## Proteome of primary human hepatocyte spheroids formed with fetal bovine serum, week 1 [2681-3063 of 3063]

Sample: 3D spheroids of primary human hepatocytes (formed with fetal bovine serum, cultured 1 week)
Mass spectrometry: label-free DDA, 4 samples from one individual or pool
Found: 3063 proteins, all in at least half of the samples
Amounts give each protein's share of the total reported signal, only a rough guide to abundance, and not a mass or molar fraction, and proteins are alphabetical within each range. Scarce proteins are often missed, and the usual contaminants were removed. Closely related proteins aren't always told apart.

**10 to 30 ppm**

| Gene | Protein name |
| --- | --- |
| AARS2 | Alanine--tRNA ligase, mitochondrial |
| AASDHPPT | L-aminoadipate-semialdehyde dehydrogenase-phosphopantetheinyl transferase |
| ABCB10 | ATP-binding cassette sub-family B member 10, mitochondrial |
| ABCB4 | Phosphatidylcholine translocator ABCB4 |
| ABCD1 | ATP-binding cassette sub-family D member 1 |
| ABRAXAS2 | BRISC complex subunit Abraxas 2 |
| AGMO | Alkylglycerol monooxygenase |
| AKT1 | RAC-alpha serine/threonine-protein kinase |
| ALG3 | Dol-P-Man:Man(5)GlcNAc(2)-PP-Dol alpha-1,3-mannosyltransferase |
| AMPD2 | AMP deaminase 2 |
| AP3S1 | AP-3 complex subunit sigma-1 |
| ARFGEF2 | Brefeldin A-inhibited guanine nucleotide-exchange protein 2 |
| ARHGEF7 | Rho guanine nucleotide exchange factor 7 |
| ARMCX3 | Armadillo repeat-containing X-linked protein 3 |
| ARSB | Arylsulfatase B |
| ASPG | 60 kDa lysophospholipase |
| BBOX1 | Gamma-butyrobetaine dioxygenase |
| BOLA2 | BolA-like protein 2 |
| C4BPB | C4b-binding protein beta chain |
| C6 | Complement component C6 |
| CARM1 | Histone-arginine methyltransferase CARM1 |
| CASP3 | Caspase-3 |
| CD276 | CD276 antigen |
| CDC34 | Ubiquitin-conjugating enzyme E2 R1 |
| CEBPZ | CCAAT/enhancer-binding protein zeta |
| CEPT1 | Choline/ethanolaminephosphotransferase 1 |
| CERS4 | Ceramide synthase 4 |
| CERT1 | Ceramide transfer protein |
| CHP1 | Calcineurin B homologous protein 1 |
| CHST13 | Carbohydrate sulfotransferase 13 |
| CIAO2B | Cytosolic iron-sulfur assembly component 2B |
| CNOT1 | CCR4-NOT transcription complex subunit 1 |
| COBLL1 | Cordon-bleu protein-like 1 |
| COG4 | Conserved oligomeric Golgi complex subunit 4 |
| COL1A1 | Collagen alpha-1(I) chain |
| COMMD10 | COMM domain-containing protein 10 |
| COMMD2 | COMM domain-containing protein 2 |
| COPG2 | Coatomer subunit gamma-2 |
| COQ7 | NADPH-dependent 3-demethoxyubiquinone 3-hydroxylase, mitochondrial |
| CPD | Carboxypeptidase D |
| CSTF2 | Cleavage stimulation factor subunit 2 |
| CTPS2 | CTP synthase 2 |
| CTSF | Cathepsin F |
| CUL3 | Cullin-3 |
| DDX3Y | ATP-dependent RNA helicase DDX3Y |
| DENND10/DENND10P1 | DENN domain-containing protein 10 |
| DENR | Density-regulated protein |
| DHX29 | ATP-dependent RNA helicase DHX29 |
| DNAJB12 | DnaJ homolog subfamily B member 12 |
| DNAJB2 | DnaJ homolog subfamily B member 2 |
| EGLN1 | Egl nine homolog 1 |
| EHD2 | EH domain-containing protein 2 |
| ELAC2 | Zinc phosphodiesterase ELAC protein 2 |
| EMC2 | ER membrane protein complex subunit 2 |
| EPDR1 | Mammalian ependymin-related protein 1 |
| EPS8 | Epidermal growth factor receptor kinase substrate 8 |
| ERBIN | Erbin |
| ERICH5 | Glutamate-rich protein 5 |
| ETFRF1 | Electron transfer flavoprotein regulatory factor 1 |
| ETNPPL | Ethanolamine-phosphate phospho-lyase |
| EXOC4 | Exocyst complex component 4 |
| F5 | Coagulation factor V |
| FAM210B | Protein FAM210B, mitochondrial |
| FMR1 | Fragile X messenger ribonucleoprotein 1 |
| FOXRED1 | FAD-dependent oxidoreductase domain-containing protein 1 |
| G6PD | Glucose-6-phosphate 1-dehydrogenase |
| GLT8D1 | Glycosyltransferase 8 domain-containing protein 1 |
| GM2A | Ganglioside GM2 activator |
| GOLIM4 | Golgi integral membrane protein 4 |
| GOLM2 | Protein GOLM2 |
| GRIPAP1 | GRIP1-associated protein 1 |
| GSTP1 | Glutathione S-transferase P |
| HCFC1 | Host cell factor 1 |
| HDAC1/HDAC2 | Histone deacetylase 1 |
| HINT3 | Adenosine 5'-monophosphoramidase HINT3 |
| HMBS | Porphobilinogen deaminase |
| HMGA1 | High mobility group protein HMG-I/HMG-Y |
| HOOK1 | Protein Hook homolog 1 |
| HPR | Haptoglobin-related protein |
| HSCB | Iron-sulfur cluster co-chaperone protein HscB |
| INTS3 | Integrator complex subunit 3 |
| ITCH | E3 ubiquitin-protein ligase Itchy homolog |
| ITGB3 | Integrin beta-3 |
| KLC4 | Kinesin light chain 4 |
| LAMTOR2 | Ragulator complex protein LAMTOR2 |
| LAMTOR4 | Ragulator complex protein LAMTOR4 |
| LARP7 | La-related protein 7 |
| LIMS1 | LIM and senescent cell antigen-like-containing domain protein 1 |
| MAP2K2 | Dual specificity mitogen-activated protein kinase kinase 2 |
| MAP4K4/TNIK/MINK1 | Mitogen-activated protein kinase kinase kinase kinase 4 |
| MAPK14 | Mitogen-activated protein kinase 14 |
| METAP1 | Methionine aminopeptidase 1 |
| MPP1 | 55 kDa erythrocyte membrane protein |
| MRM3 | rRNA methyltransferase 3, mitochondrial |
| MRPL27 | Large ribosomal subunit protein bL27m |
| MRPL53 | Large ribosomal subunit protein mL53 |
| MRPL55 | Large ribosomal subunit protein mL55 |
| MRPL58 | Large ribosomal subunit protein mL62 |
| MRPS16 | Small ribosomal subunit protein bS16m |
| MRPS34 | Small ribosomal subunit protein mS34 |
| MYD88 | Myeloid differentiation primary response protein MyD88 |
| NAGS | N-acetylglutamate synthase, mitochondrial |
| NEK9 | Serine/threonine-protein kinase Nek9 |
| NFIC | Nuclear factor 1 C-type |
| NGEF | Ephexin-1 |
| NMI | N-myc-interactor |
| NMT2 | Glycylpeptide N-tetradecanoyltransferase 2 |
| NOC2L | Nucleolar complex protein 2 homolog |
| NOC3L | Nucleolar complex protein 3 homolog |
| NRDC | Nardilysin |
| NTMT1 | N-terminal Xaa-Pro-Lys N-methyltransferase 1 |
| NTPCR | Cancer-related nucleoside-triphosphatase |
| NUP133 | Nuclear pore complex protein Nup133 |
| NUP160 | Nuclear pore complex protein Nup160 |
| NUP214 | Nuclear pore complex protein Nup214 |
| NUP35 | Nucleoporin NUP35 |
| NUP54 | Nucleoporin p54 |
| OAS3 | 2'-5'-oligoadenylate synthase 3 |
| OTULIN | Ubiquitin thioesterase otulin |
| P3H1 | Prolyl 3-hydroxylase 1 |
| PALM2AKAP2 | PALM2-AKAP2 fusion protein |
| PARP4 | Protein mono-ADP-ribosyltransferase PARP4 |
| PAWR | PRKC apoptosis WT1 regulator protein |
| PDCD11 | Protein RRP5 homolog |
| PDSS2 | All trans-polyprenyl-diphosphate synthase PDSS2 |
| PDXP | Chronophin |
| PELO | Protein pelota homolog |
| PELP1 | Proline-, glutamic acid- and leucine-rich protein 1 |
| PES1 | Pescadillo homolog |
| PEX16 | Peroxisomal membrane protein PEX16 |
| PFDN1 | Prefoldin subunit 1 |
| PFKP | ATP-dependent 6-phosphofructokinase, platelet type |
| PIN1 | Peptidyl-prolyl cis-trans isomerase NIMA-interacting 1 |
| POLR2H | DNA-directed RNA polymerases I, II, and III subunit RPABC3 |
| PPIC | Peptidyl-prolyl cis-trans isomerase C |
| PPM1F | Protein phosphatase 1F |
| PPME1 | Protein phosphatase methylesterase 1 |
| PPP4R1 | Serine/threonine-protein phosphatase 4 regulatory subunit 1 |
| PPP6R2 | Serine/threonine-protein phosphatase 6 regulatory subunit 2 |
| PRPF6 | Pre-mRNA-processing factor 6 |
| PTPN6 | Tyrosine-protein phosphatase non-receptor type 6 |
| PTS | 6-pyruvoyl tetrahydrobiopterin synthase |
| PURA | Transcriptional activator protein Pur-alpha |
| PXN | Paxillin |
| PYCARD | Apoptosis-associated speck-like protein containing a CARD |
| QNG1 | Queuosine 5'-phosphate N-glycosylase/hydrolase |
| RAB13 | Ras-related protein Rab-13 |
| RAB3GAP1 | Rab3 GTPase-activating protein catalytic subunit |
| RAB8B | Ras-related protein Rab-8B |
| RAI14 | Ankycorbin |
| RAP1A | Ras-related protein Rap-1A |
| RCC1L | RCC1-like G exchanging factor-like protein |
| REPS1 | RalBP1-associated Eps domain-containing protein 1 |
| RIGI | Antiviral innate immune response receptor RIG-I |
| RNASET2 | Ribonuclease T2 |
| RNF170 | E3 ubiquitin-protein ligase RNF170 |
| RPL7L1 | Ribosomal protein uL30-like |
| RPP30 | Ribonuclease P protein subunit p30 |
| RRAGC | Ras-related GTP-binding protein C |
| RRP12 | RRP12-like protein |
| RRP8 | Ribosomal RNA-processing protein 8 |
| SCPEP1 | Retinoid-inducible serine carboxypeptidase |
| SDHAF2 | Succinate dehydrogenase assembly factor 2, mitochondrial |
| SERINC1 | Serine incorporator 1 |
| SFXN4 | Sideroflexin-4 |
| SLC12A4/SLC12A6 | Solute carrier family 12 member 4 |
| SLC22A1 | Solute carrier family 22 member 1 |
| SLC25A46 | Mitochondrial outer membrane protein SLC25A46 |
| SLC27A3 | Long-chain fatty acid transport protein 3 |
| SLC31A1 | High affinity copper uptake protein 1 |
| SLC38A2 | Sodium-coupled neutral amino acid symporter 2 |
| SLC67A1 | Solute carrier family 67 member A1 |
| SLK | STE20-like serine/threonine-protein kinase |
| SMC1A | Structural maintenance of chromosomes protein 1A |
| SMPD1 | Sphingomyelin phosphodiesterase |
| SNRPG/SNRPGP15 | Small nuclear ribonucleoprotein G |
| SPAG9 | C-Jun-amino-terminal kinase-interacting protein 4 |
| SRRM1 | Serine/arginine repetitive matrix protein 1 |
| SRSF9 | Serine/arginine-rich splicing factor 9 |
| ST3GAL1 | CMP-N-acetylneuraminate-beta-galactosamide-alpha-2,3-sialyltransferase 1 |
| SULT1E1 | Sulfotransferase 1E1 |
| SUPT16H | FACT complex subunit SPT16 |
| SUPT5H | Transcription elongation factor SPT5 |
| TEX264 | Testis-expressed protein 264 |
| TFB2M | Dimethyladenosine transferase 2, mitochondrial |
| TFPI | Tissue factor pathway inhibitor |
| THOC2 | THO complex subunit 2 |
| TIMMDC1 | Complex I assembly factor TIMMDC1, mitochondrial |
| TMX4 | Thioredoxin-related transmembrane protein 4 |
| TNS2 | Tensin-2 |
| TOMM7 | Mitochondrial import receptor subunit TOM7 homolog |
| TRIM21 | E3 ubiquitin-protein ligase TRIM21 |
| TTC36 | Tetratricopeptide repeat protein 36 |
| UBXN1 | UBX domain-containing protein 1 |
| USP39 | Ubiquitin carboxyl-terminal hydrolase 39 |
| UTRN | Utrophin |
| VAMP3/VAMP2 | Vesicle-associated membrane protein 3 |
| VARS2 | Valine--tRNA ligase, mitochondrial |
| VBP1 | Prefoldin subunit 3 |
| WASHC2C/WASHC2A | WASH complex subunit 2C |
| WASHC4 | WASH complex subunit 4 |
| WDR43 | WD repeat-containing protein 43 |
| WNK1 | Serine/threonine-protein kinase WNK1 |
| XPNPEP3 | Xaa-Pro aminopeptidase 3 |
| XRN2 | 5'-3' exoribonuclease 2 |
| YTHDC2 | 3'-5' RNA helicase YTHDC2 |
| ZFR | Zinc finger RNA-binding protein |
| ZW10 | Centromere/kinetochore protein zw10 homolog |

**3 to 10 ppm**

| Symbol | Protein name |
| --- | --- |
| ACBD4 | Acyl-CoA-binding domain-containing protein 4 |
| ADD1 | Alpha-adducin |
| ADPGK | ADP-dependent glucokinase |
| AKAP12 | A-kinase anchor protein 12 |
| ANAPC7 | Anaphase-promoting complex subunit 7 |
| ANXA3 | Annexin A3 |
| APOF | Apolipoprotein F |
| ARHGAP17 | Rho GTPase-activating protein 17 |
| ARIH1 | E3 ubiquitin-protein ligase ARIH1 |
| ARMC8 | Armadillo repeat-containing protein 8 |
| ATP2B4 | Plasma membrane calcium-transporting ATPase 4 |
| ATP6V1F | V-type proton ATPase subunit F |
| ATXN2 | Ataxin-2 |
| BCLAF1 | Bcl-2-associated transcription factor 1 |
| BLOC1S1 | Biogenesis of lysosome-related organelles complex 1 subunit 1 |
| CAD | Multifunctional protein CAD |
| CADM1 | Cell adhesion molecule 1 |
| CAMSAP3 | Calmodulin-regulated spectrin-associated protein 3 |
| CC2D1A | Coiled-coil and C2 domain-containing protein 1A |
| CDHR2 | Cadherin-related family member 2 |
| CDK11B/CDK11A | Cyclin-dependent kinase 11B |
| CELF1 | CUGBP Elav-like family member 1 |
| CHD4 | Chromodomain-helicase-DNA-binding protein 4 |
| CHERP | Calcium homeostasis endoplasmic reticulum protein |
| COG5 | Conserved oligomeric Golgi complex subunit 5 |
| COL1A2 | Collagen alpha-2(I) chain |
| COL6A3 | Collagen alpha-3(VI) chain |
| COMMD1 | COMM domain-containing protein 1 |
| COQ8B | Atypical kinase COQ8B, mitochondrial |
| CPSF2 | Cleavage and polyadenylation specificity factor subunit 2 |
| CUL4A | Cullin-4A |
| CYFIP2 | Cytoplasmic FMR1-interacting protein 2 |
| DCTN4 | Dynactin subunit 4 |
| DDX27 | Probable ATP-dependent RNA helicase DDX27 |
| DIP2B | Disco-interacting protein 2 homolog B |
| DNAJB9 | DnaJ homolog subfamily B member 9 |
| DNAJC7 | DnaJ homolog subfamily C member 7 |
| DTNA | Dystrobrevin alpha |
| EHBP1 | EH domain-binding protein 1 |
| ELMOD2 | ELMO domain-containing protein 2 |
| ELP1 | Elongator complex protein 1 |
| EMC3 | ER membrane protein complex subunit 3 |
| EMC4 | ER membrane protein complex subunit 4 |
| ENSA | Alpha-endosulfine |
| ESRP2 | Epithelial splicing regulatory protein 2 |
| EXOSC6 | Exosome complex component MTR3 |
| FADD | FAS-associated death domain protein |
| FAM107B | Protein FAM107B |
| FAM83H | Protein FAM83H |
| FAM8A1 | Protein FAM8A1 |
| FKBP15 | FK506-binding protein 15 |
| FTO | Alpha-ketoglutarate-dependent dioxygenase FTO |
| FTSJ3 | pre-rRNA 2'-O-ribose RNA methyltransferase FTSJ3 |
| FXR2 | RNA-binding protein FXR2 |
| GAPVD1 | GTPase-activating protein and VPS9 domain-containing protein 1 |
| GATAD2A | Transcriptional repressor p66-alpha |
| GATC | Glutamyl-tRNA(Gln) amidotransferase subunit C, mitochondrial |
| GCA | Grancalcin |
| GNAI1 | Guanine nucleotide-binding protein G(i) subunit alpha-1 |
| GNAO1 | Guanine nucleotide-binding protein G(o) subunit alpha |
| GOLGA5 | Golgin subfamily A member 5 |
| GRAMD4 | GRAM domain-containing protein 4 |
| GSTA4 | Glutathione S-transferase A4 |
| HARS2 | Histidine--tRNA ligase, mitochondrial |
| HAX1 | HCLS1-associated protein X-1 |
| HECTD1 | E3 ubiquitin-protein ligase HECTD1 |
| IDNK | Probable gluconokinase |
| IGBP1 | Immunoglobulin-binding protein 1 |
| ITGA2 | Integrin alpha-2 |
| ITPRID2 | Protein ITPRID2 |
| ITSN1 | Intersectin-1 |
| KIAA0319L | Dyslexia-associated protein KIAA0319-like protein |
| KIAA1217 | Sickle tail protein homolog |
| KLC1 | Kinesin light chain 1 |
| LAGE3 | EKC/KEOPS complex subunit LAGE3 |
| LEMD3 | Inner nuclear membrane protein Man1 |
| LSM4 | U6 snRNA-associated Sm-like protein LSm4 |
| MBOAT7 | Membrane-bound acylglycerophosphatidylinositol O-acyltransferase MBOAT7 |
| MPRIP | Myosin phosphatase Rho-interacting protein |
| MRPL17 | Large ribosomal subunit protein bL17m |
| MRPL21 | Large ribosomal subunit protein bL21m |
| MRPL22 | Large ribosomal subunit protein uL22m |
| MRPS11 | Small ribosomal subunit protein uS11m |
| MRPS15 | Small ribosomal subunit protein uS15m |
| MRPS18A | Large ribosomal subunit protein mL66 |
| MT2A/MT1X/MT1M/… | Metallothionein-2 |
| MTFP1 | Mitochondrial fission process protein 1 |
| MTM1 | Myotubularin |
| MTOR | Serine/threonine-protein kinase mTOR |
| MTPAP | Poly(A) RNA polymerase, mitochondrial |
| MYCBP | c-Myc-binding protein |
| NCK1 | SH2/SH3 adapter protein NCK1 |
| NIFK | MKI67 FHA domain-interacting nucleolar phosphoprotein |
| NSUN6 | tRNA (cytosine(72)-C(5))-methyltransferase NSUN6 |
| NT5C3A | Cytosolic 5'-nucleotidase 3A |
| NUDT16 | U8 snoRNA-decapping enzyme |
| NUFIP2 | FMR1-interacting protein NUFIP2 |
| NUP107 | Nuclear pore complex protein Nup107 |
| NUP37 | Nucleoporin Nup37 |
| NUP50 | Nuclear pore complex protein Nup50 |
| NUP85 | Nuclear pore complex protein Nup85 |
| OAF | Out at first protein homolog |
| OSBPL11 | Oxysterol-binding protein-related protein 11 |
| PAK1 | Serine/threonine-protein kinase PAK 1 |
| PDCL3 | Phosducin-like protein 3 |
| PEX1 | Peroxisomal ATPase PEX1 |
| PEX11A | Peroxisomal membrane protein 11A |
| PHF5A | PHD finger-like domain-containing protein 5A |
| PHLDB2 | Pleckstrin homology-like domain family B member 2 |
| PHYHD1 | Phytanoyl-CoA dioxygenase domain-containing protein 1 |
| PI4K2A | Phosphatidylinositol 4-kinase type 2-alpha |
| PIGS | GPI-anchor transamidase component PIGS |
| PIN4 | Peptidyl-prolyl cis-trans isomerase NIMA-interacting 4 |
| PISD | Phosphatidylserine decarboxylase proenzyme, mitochondrial |
| PKP4 | Plakophilin-4 |
| PLPP6 | Polyisoprenoid diphosphate/phosphate phosphohydrolase PLPP6 |
| PNKP | Bifunctional polynucleotide phosphatase/kinase |
| PRPF4 | U4/U6 small nuclear ribonucleoprotein Prp4 |
| PRRC2C | Protein PRRC2C |
| PSME4 | Proteasome activator complex subunit 4 |
| RAB22A | Ras-related protein Rab-22A |
| RAB27A | Ras-related protein Rab-27A |
| RABGGTA | Geranylgeranyl transferase type-2 subunit alpha |
| RAPH1 | Ras-associated and pleckstrin homology domains-containing protein 1 |
| RPS6KA1 | Ribosomal protein S6 kinase alpha-1 |
| RRAD | GTP-binding protein RAD |
| RRAS | Ras-related protein R-Ras |
| RRP1 | Ribosomal RNA processing protein 1 homolog A |
| SEH1L | Nucleoporin SEH1 |
| SLC35D1 | Nucleotide sugar transporter SLC35D1 |
| SMARCD2 | SWI/SNF-related matrix-associated actin-dependent regulator of chromatin subfamily D member 2 |
| SMC3 | Structural maintenance of chromosomes protein 3 |
| SMYD2 | N-lysine methyltransferase SMYD2 |
| SNCG | Gamma-synuclein |
| SNRPC | U1 small nuclear ribonucleoprotein C |
| SNX18 | Sorting nexin-18 |
| SRSF11 | Serine/arginine-rich splicing factor 11 |
| STAP2 | Signal-transducing adaptor protein 2 |
| SWAP70 | Switch-associated protein 70 |
| TBL3 | Transducin beta-like protein 3 |
| TCEA1 | Transcription elongation factor A protein 1 |
| TCIRG1 | V-type proton ATPase 116 kDa subunit a 3 |
| TEX10 | Testis-expressed protein 10 |
| THYN1 | Thymocyte nuclear protein 1 |
| TIMM21 | Mitochondrial import inner membrane translocase subunit Tim21 |
| TJP3 | Tight junction protein ZO-3 |
| TMBIM1 | Protein lifeguard 3 |
| TNS3 | Tensin-3 |
| TRAPPC8 | Trafficking protein particle complex subunit 8 |
| TRIM47 | E3 ubiquitin-protein ligase TRIM47 |
| TRIOBP | TRIO and F-actin-binding protein |
| TRMT1 | tRNA (guanine(26)-N(2))-dimethyltransferase |
| TRNT1 | CCA tRNA nucleotidyltransferase 1, mitochondrial |
| TSG101 | Tumor susceptibility gene 101 protein |
| TTC19 | Tetratricopeptide repeat protein 19, mitochondrial |
| UBTF | Nucleolar transcription factor 1 |
| UCHL1 | Ubiquitin carboxyl-terminal hydrolase isozyme L1 |
| USP15 | Ubiquitin carboxyl-terminal hydrolase 15 |
| VPS26C | Vacuolar protein sorting-associated protein 26C |
| VPS33A | Vacuolar protein sorting-associated protein 33A |
| VPS53 | Vacuolar protein sorting-associated protein 53 homolog |
| VSNL1 | Visinin-like protein 1 |
| VTI1B | Vesicle transport through interaction with t-SNAREs homolog 1B |
| WASL | Actin nucleation-promoting factor WASL |
| WDR12 | Ribosome biogenesis protein WDR12 |
| ZC3H14 | Zinc finger CCCH domain-containing protein 14 |
| ZNF326 | DBIRD complex subunit ZNF326 |
| ZNRD2 | Protein ZNRD2 |

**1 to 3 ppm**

| Gene name | Protein |
| --- | --- |
| DPYD | Dihydropyrimidine dehydrogenase [NADP(+)] |
| IFRD2 | Interferon-related developmental regulator 2 |
| NOMO1 | BOS complex subunit NOMO1 |
| PLIN1 | Perilipin-1 |
| PPP1R18 | Phostensin |
| RALGAPA2 | Ral GTPase-activating protein subunit alpha-2 |
| WFS1 | Wolframin |